# Macaca fascicularis ASPSCR1 – ASPSCR1 tether for SLC2A4, UBX domain containing [A0A2K5V0D2]

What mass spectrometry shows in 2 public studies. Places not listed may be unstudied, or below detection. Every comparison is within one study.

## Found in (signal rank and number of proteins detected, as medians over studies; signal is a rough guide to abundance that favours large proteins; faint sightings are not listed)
spinal cord; no. 1800 of 5200 (1 study)
cerebral cortex; no. 2300 of 5300 (1 study)

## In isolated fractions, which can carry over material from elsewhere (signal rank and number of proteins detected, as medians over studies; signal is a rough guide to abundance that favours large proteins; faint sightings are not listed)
cerebral cortex, synaptosomes; no. 2100 of 7900 (1 study)